# FHL1 Four and a half LIM domains protein 1, Homo sapiens (entries 1 to 246 of 985)

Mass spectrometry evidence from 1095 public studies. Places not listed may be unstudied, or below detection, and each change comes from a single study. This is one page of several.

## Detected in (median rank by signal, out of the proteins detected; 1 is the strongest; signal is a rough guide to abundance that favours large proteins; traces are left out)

* differentiated neurons  rank 12 of 3200 (1 study)
* type 2 skeletal muscle fibers  rank 10 of 1900 (1 study)
* femoral artery  rank 20 of 3600 (1 study)
* type 1 skeletal muscle fibers  rank 18 of 1900 (1 study)
* skeletal muscle  rank 21 of 2100 (17 studies, middle half 18 to 32)
* thoracic aorta  rank 42 of 6800 (1 study)
* skeletal muscle fibers  rank 27 of 2200 (7 studies, 15 to 84)
* interventricular septum  rank 47 of 5400 (1 study)
* muscle-tendon tissue  rank 46 of 3000 (1 study)
* colon submucosa/wall  rank 49 of 3000 (1 study)
* anus  rank 47 of 2600 (1 study)
* HFFF2 cells  rank 79 of 6700 (1 study)
* left atrium  rank 71 of 5300 (1 study)
* cultured adipocytes  rank 85 of 6000 (1 study)
* mesangial cells  rank 93 of 6800 (1 study)
* Hs68 cells  rank 41 of 1200 (1 study)
* subcutaneous adipose tissue  rank 70 of 3100 (4 studies, 17 to 130)
* cartilage chondrocytes  rank 81 of 3100 (1 study)
* infrarenal aorta  rank 71 of 2300 (1 study)
* left ventricle  rank 120 of 5000 (5 studies, 64 to 210)
* synovial membrane  rank 150 of 7000 (1 study)
* heart  rank 86 of 2400 (6 studies, 45 to 590)
* aortic valve  rank 110 of 3800 (1 study)
* prostate  rank 90 of 2500 (5 studies, 44 to 3300)
* appendix  rank 82 of 2000 (1 study)
* HFF-1 cells (Homo sapiens with Monkeypox virus)  rank 100 of 3000 (1 study)
* arterial media  rank 49 of 670 (1 study)
* BT12 cells  rank 96 of 2400 (1 study)
* visceral adipose tissue  rank 100 of 2300 (3 studies, 33 to 100)
* articular chondrocytes  rank 140 of 4000 (2 studies, 120 to 150)
* seminal vesicle  rank 94 of 1800 (1 study)
* soleus muscle  rank 160 of 4700 (2 studies, 31 to 280)
* myocardium  rank 130 of 2800 (1 study)
* right atrium  rank 180 of 5200 (2 studies, 160 to 210)
* heart left ventricle  rank 140 of 3100 (5 studies, 50 to 220)
* LGG275 astrocytoma cells  rank 190 of 5300 (1 study)
* left ventricle myocardium  rank 140 of 2700 (3 studies, 93 to 310)
* brown adipocytes  rank 160 of 3100 (1 study)
* dental pulp stem cells  rank 190 of 4400 (1 study)
* platelets  rank 170 of 3100 (7 studies, 98 to 390)
* neuroepithelial stem cells  rank 170 of 3200 (1 study)
* HEK293A cells  rank 200 of 4400 (1 study)
* blood platelets  rank 140 of 1900 (3 studies, 74 to 430)
* right atrial appendage  rank 200 of 3900 (1 study)
* breast  rank 160 of 2600 (3 studies, 160 to 340)
* bone marrow mesenchymal stromal cells  rank 230 of 4800 (2 studies, 90 to 370)
* hTERT-BJ-5ta fibroblasts  rank 160 of 2300 (1 study)
* BJ fibroblasts  rank 170 of 2500 (1 study)
* HEK293 Flp-In cells  rank 320 of 8400 (1 study)
* right ventricle myocardium  rank 180 of 2600 (1 study)
* colon  rank 240 of 4300 (8 studies, middle half 93 to 1000)
* brainstem  rank 230 of 4000 (1 study)
* lung  rank 200 of 3200 (10 studies, middle half 140 to 520)
* adipocytes  rank 220 of 3700 (2 studies, 43 to 400)
* colon mucosa  rank 220 of 3700 (4 studies, 110 to 280)
* left atrial appendage  rank 170 of 2200 (1 study)
* carotid artery  rank 140 of 1200 (2 studies, 130 to 150)
* ReN-derived astrocytes  rank 200 of 2300 (1 study)
* brain organoids (Homo sapiens with Oropouche virus)  rank 300 of 5200 (1 study)
* thyroid  rank 180 of 1900 (3 studies, 50 to 250)
* iPSC-derived astrocytes (Homo sapiens with JC polyomavirus)  rank 360 of 7600 (1 study)
* olfactory mucosa  rank 240 of 3300 (1 study)
* occipital artery  rank 280 of 4200 (1 study)
* olfactory bulb  rank 240 of 3000 (2 studies, 130 to 350)
* BJ-5ta cells  rank 350 of 6400 (1 study)
* dorsolateral prefrontal cortex  rank 240 of 2800 (1 study)
* lymph node  rank 210 of 2000 (1 study)
* lymph node perfusate  rank 180 of 1500 (1 study)
* KCNR cells  rank 430 of 8700 (1 study)
* hepatic stellate cells  rank 380 of 6400 (1 study)
* Flp-In 293 cells  rank 420 of 7700 (1 study)
* uterosacral ligament  rank 140 of 870 (1 study)
* intracranial artery  rank 100 of 420 (1 study)
* fibroblastic foci  rank 260 of 2700 (1 study)
* urinary bladder  rank 280 of 3100 (2 studies, 43 to 520)
* NCI-H1650 cells  rank 300 of 3300 (1 study)
* retina  rank 330 of 4100 (2 studies, 290 to 360)
* ileum  rank 310 of 3500 (1 study)
* Mast97 cells  rank 490 of 8700 (1 study)
* HFFF-TERT fibroblasts  rank 440 of 6900 (2 studies, 290 to 590)
* articular cartilage  rank 330 of 3800 (2 studies, 240 to 420)
* ascending colon  rank 260 of 2300 (1 study)
* CD34+ hematopoietic stem/progenitor cells  rank 460 of 7000 (1 study)
* inner annulus fibrosus  rank 170 of 970 (1 study)
* intestine  rank 260 of 2200 (1 study)
* intervertebral disc  rank 210 of 1400 (1 study)
* HFFF-TERT fibroblasts (Homo sapiens with Vaccinia virus)  rank 460 of 6900 (2 studies, 250 to 680)
* skin fibroblasts  rank 350 of 3900 (8 studies, middle half 230 to 620)
* fibroblasts (Homo sapiens with Murine respirovirus)  rank 480 of 7300 (1 study)
* Hs 766T cells  rank 280 of 2400 (2 studies, 250 to 300)
* hippocampal graft (Homo sapiens with Mus musculus)  rank 500 of 7600 (1 study)
* cardiac organoids  rank 420 of 5200 (2 studies, 200 to 630)
* mobilized peripheral blood CD34+ cells  rank 530 of 8300 (1 study)
* LX-2 cells  rank 500 of 7300 (2 studies, 430 to 570)
* palmar fascia  rank 75 of 160 (1 study)
* foreskin fibroblasts  rank 320 of 3000 (3 studies, 180 to 490)
* neural progenitor cells  rank 480 of 6500 (4 studies, 150 to 710)
* stool  rank 120 of 370 (1 study)
* HEK293T cells (Homo sapiens with Severe acute respiratory syndrome coronavirus 2)  rank 440 of 5200 (1 study)
* HFF-1 cells  rank 420 of 4700 (4 studies, 100 to 1100)
* dentate gyrus  rank 430 of 4900 (1 study)
* NP/inner annulus fibrosus  rank 200 of 990 (1 study)
* medulla oblongata  rank 340 of 2900 (1 study)
* annulus fibrosus  rank 64 of 100 (1 study)
* temporal artery  rank 420 of 4200 (1 study)
* ventricular zone  rank 330 of 2600 (1 study)
* carotid atherosclerotic plaque  rank 360 of 3000 (2 studies, 210 to 520)
* QH cells  rank 390 of 3500 (1 study)
* oral squamous cell carcinoma  rank 450 of 4600 (1 study)
* Hs 578T cells  rank 500 of 5600 (2 studies, 490 to 520)
* SK-N-SH cells (Homo sapiens with Severe acute respiratory syndrome coronavirus 2)  rank 460 of 4600 (1 study)
* coronary artery  rank 200 of 880 (1 study)
* perirhinal cortex  rank 480 of 4900 (1 study)
* cardiac fibroblasts  rank 390 of 3200 (2 studies, 96 to 680)
* adipose tissue mast cells  rank 380 of 3000 (1 study)
* paraganglioma  rank 410 of 3500 (1 study)
* Huh7 xenograft tumor (Homo sapiens with Mus musculus)  rank 460 of 4400 (1 study)
* LN-18 cells  rank 330 of 2300 (1 study)
* substantia nigra  rank 410 of 3200 (4 studies, 240 to 820)
* LNCaP-abl cells  rank 310 of 1900 (1 study)
* fibroblasts  rank 500 of 4700 (5 studies, 230 to 1500)
* stem cell-derived cardiomyocyte aggregates  rank 460 of 4000 (1 study)
* double-positive cells  rank 560 of 5800 (1 study)
* high-grade glioma  rank 440 of 3500 (2 studies, 290 to 600)
* AC16 cells (Homo sapiens with Severe acute respiratory syndrome coronavirus 2)  rank 500 of 4400 (1 study)
* dermal interstitial fluid  rank 270 of 1300 (1 study)
* sural nerve  rank 230 of 920 (1 study)
* Flp-In T-REx 293 cells  rank 720 of 8300 (1 study)
* fibroblasts (Homo sapiens with human cytomegalovirus)  rank 640 of 6600 (1 study)
* embryoid bodies  rank 680 of 7200 (1 study)
* liver sinusoidal endothelial cells  rank 660 of 6800 (1 study)
* WI-38 cells  rank 410 of 2500 (1 study)
* nucleus pulposus  rank 240 of 830 (1 study)
* thyroid gland  rank 520 of 4000 (3 studies, 320 to 660)
* SK-N-BE(2) cells  rank 670 of 6600 (2 studies, 550 to 780)
* osteoblasts  rank 700 of 7100 (1 study)
* NCH82 cells  rank 430 of 2600 (1 study)
* MAST109 cells  rank 780 of 8700 (1 study)
* skeletal muscle myotubes  rank 500 of 3400 (2 studies, 310 to 680)
* dental pulp  rank 250 of 870 (1 study)
* Tig120 fibroblasts  rank 510 of 3500 (1 study)
* skin  rank 470 of 2900 (11 studies, middle half 200 to 660)
* testicular peritubular cells  rank 440 of 2600 (2 studies, 370 to 510)
* brain  rank 630 of 5100 (3 studies, 540 to 700)
* hippocampus  rank 570 of 4100 (4 studies, 480 to 660)
* aortic smooth muscle cells  rank 640 of 5300 (1 study)
* umbilical artery  rank 200 of 500 (1 study)
* cerebral organoids  rank 670 of 5400 (9 studies, middle half 620 to 730)
* patient-derived glioblastoma cells  rank 590 of 4100 (1 study)
* temporal lobe  rank 570 of 3800 (1 study)
* skin mast cells  rank 500 of 2900 (1 study)
* HEK293 cells  rank 700 of 5500 (51 studies, middle half 500 to 950)
* differentiated neural progenitor cells  rank 730 of 5900 (1 study)
* tonsil  rank 570 of 3600 (2 studies, 180 to 960)
* CA1 region of hippocampus  rank 700 of 5300 (1 study)
* mature scar  rank 360 of 1400 (1 study)
* HT-1080 cells  rank 680 of 5000 (5 studies, 450 to 1700)
* myotubes  rank 490 of 2500 (3 studies, 270 to 860)
* keratinocytes  rank 620 of 4100 (4 studies, 390 to 1200)
* frontal cortex  rank 590 of 3700 (4 studies, 300 to 840)
* medulla-derived Silk-Ovarioids  rank 230 of 580 (1 study)
* jejunal mucosa  rank 790 of 6400 (1 study)
* lentoid bodies  rank 920 of 8700 (1 study)
* feces (microbial community with Homo sapiens)  rank 430 of 1900 (2 studies, 390 to 470)
* abdominal aorta  rank 240 of 600 (1 study)
* frontal lobe  rank 540 of 3000 (1 study)
* glomerulus  rank 430 of 1800 (4 studies, 340 to 550)
* Caki-2 cells  rank 580 of 3300 (1 study)
* neuroblastoma cells  rank 620 of 3800 (1 study)
* SK-OV-3 cells  rank 670 of 4400 (4 studies, 420 to 1200)
* LPS141 cells  rank 820 of 6600 (1 study)
* iPSC-derived astrocytes  rank 840 of 6900 (3 studies, 300 to 900)
* terminal ileum  rank 400 of 1500 (1 study)
* 3D bone model  rank 590 of 3300 (1 study)
* bronchial epithelial cells  rank 760 of 5500 (1 study)
* retinal pigment epithelium  rank 860 of 7100 (1 study)
* cortical plate  rank 520 of 2600 (1 study)
* HK-2 cells (Homo sapiens with Severe acute respiratory syndrome coronavirus 2)  rank 680 of 4300 (1 study)
* tumor  rank 820 of 6200 (1 study)
* pancreatic tumor  rank 740 of 5100 (4 studies, 520 to 990)
* glioma stem cells  rank 960 of 8500 (2 studies, 800 to 1100)
* iPSC-derived myoblasts  rank 800 of 5700 (1 study)
* dermis  rank 500 of 2300 (3 studies, 200 to 530)
* dermal fibroblasts  rank 780 of 5300 (10 studies, middle half 370 to 1200)
* middle temporal gyrus  rank 610 of 3200 (1 study)
* iris  rank 570 of 2800 (1 study)
* iPSC-derived midbrain dopaminergic neurons  rank 900 of 6800 (2 studies, 600 to 1200)
* cerebral cortex  rank 810 of 5500 (5 studies, 460 to 1700)
* Patu-T cells  rank 580 of 2800 (1 study)
* sperm  rank 560 of 2600 (9 studies, middle half 250 to 780)
* neurons  rank 840 of 5800 (1 study)
* epiretinal membrane  rank 380 of 1200 (1 study)
* PC-3 cells  rank 900 of 6400 (9 studies, middle half 660 to 1900)
* HFFF-TERT fibroblasts (Homo sapiens with Human betaherpesvirus 5)  rank 940 of 7000 (2 studies, 690 to 1200)
* NLF cells  rank 680 of 3600 (1 study)
* T-REx-293 cells  rank 950 of 7100 (2 studies, 530 to 1400)
* cerebellum  rank 700 of 3700 (5 studies, 430 to 840)
* duodenum  rank 390 of 1200 (1 study)
* entorhinal cortex  rank 790 of 4800 (1 study)
* bone marrow stromal cells  rank 610 of 2800 (2 studies, 300 to 920)
* SK-N-SH cells (Homo sapiens with West Nile virus)  rank 650 of 3200 (1 study)
* melanoma  rank 900 of 6100 (2 studies, 770 to 1000)
* adipose-derived stem cells  rank 650 of 3100 (1 study)
* glioblastoma  rank 680 of 3400 (8 studies, middle half 330 to 1000)
* HFFF2 cells (Homo sapiens with Human betaherpesvirus 5)  rank 970 of 6800 (1 study)
* OVCAR-8 cells  rank 910 of 6000 (3 studies, 500 to 1200)
* temporal cortex  rank 810 of 4800 (2 studies, 710 to 920)
* proximal colon  rank 460 of 1600 (1 study)
* cortex-derived Silk-Ovarioids  rank 280 of 580 (1 study)
* placental villi (Homo sapiens with Zika virus)  rank 670 of 3200 (1 study)
* SH-SY5Y cells  rank 1000 of 7100 (15 studies, middle half 780 to 1300)
* HEK293T cells  rank 870 of 5400 (44 studies, middle half 540 to 1200)
* iPSC-derived skeletal muscle cells  rank 410 of 1200 (1 study)
* bronchial epithelial cells (Homo sapiens with Severe acute respiratory syndrome coronavirus 2)  rank 870 of 5400 (1 study)
* SK-N-SH cells (Homo sapiens with Japanese encephalitis virus)  rank 680 of 3200 (1 study)
* synovial fibroblasts  rank 770 of 4100 (2 studies, 140 to 1400)
* iPSC-derived cardiomyocytes  rank 940 of 6000 (7 studies, 630 to 3300)
* SK-N-BE(2) cells (Homo sapiens with Human alphaherpesvirus 3)  rank 910 of 5600 (1 study)
* memory T cells  rank 910 of 5500 (1 study)
* mesenchymal stem cells  rank 850 of 4800 (4 studies, 250 to 1700)
* IMR-90 cells  rank 1100 of 7500 (1 study)
* SEM cells  rank 1100 of 8100 (1 study)
* distal colon  rank 490 of 1600 (1 study)
* white matter  rank 630 of 2600 (5 studies, 350 to 1200)
* KG-1a cells  rank 960 of 6000 (1 study)
* K029A cells  rank 1000 of 6600 (1 study)
* osteosarcoma cells  rank 1100 of 7100 (1 study)
* nasal mucosa  rank 620 of 2400 (2 studies, 490 to 750)
* MRC-5 cells  rank 750 of 3500 (3 studies, 390 to 2000)
* choroid plexus organoids  rank 1000 of 6300 (1 study)
* MRC-5 cells (Homo sapiens with Simian adenovirus Y25 with Severe acute respiratory syndrome coronavirus 2)  rank 970 of 5900 (1 study)
* JHOC-5 cells  rank 1000 of 6900 (2 studies, 860 to 1200)
* HFF-1 cells (Homo sapiens with Human betaherpesvirus 5)  rank 900 of 5100 (1 study)
* cortical organoids  rank 880 of 4900 (4 studies, 500 to 2300)
* QBI-293 cells  rank 1100 of 7000 (1 study)
* bronchial epithelial cells (Homo sapiens with Severe acute respiratory syndrome-related coronavirus)  rank 940 of 5400 (1 study)
* diffuse intrinsic pontine glioma cells  rank 650 of 2600 (1 study)
* colorectal tumor  rank 820 of 4000 (5 studies, 420 to 2300)
* 293T cells  rank 940 of 5400 (2 studies, 420 to 1500)
* iPSC-derived retinal pigment epithelium  rank 1100 of 7600 (1 study)
* SK-N-SH cells  rank 740 of 3300 (1 study)
* glomeruli  rank 520 of 1600 (3 studies, 340 to 680)
* meningioma  rank 520 of 1600 (2 studies, 310 to 730)
* HCA2 fibroblasts  rank 580 of 2000 (1 study)
* HPDE cells  rank 660 of 2500 (1 study)
* iPSC-derived dopaminergic neurons  rank 1200 of 8800 (1 study)